## ZRANB2 – Zinc finger Ran-binding domain-containing protein 2, Equus caballus

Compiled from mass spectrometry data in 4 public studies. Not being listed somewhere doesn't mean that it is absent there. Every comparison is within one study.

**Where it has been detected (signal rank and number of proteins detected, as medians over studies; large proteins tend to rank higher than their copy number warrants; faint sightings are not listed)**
endometrium — #1000 of 2000 (1 study)
myofibroblasts — #2100 of 3200 (1 study)
superficial digital flexor tendon — #2700 of 4600 (1 study)
left ventricle — #3000 of 4500 (1 study)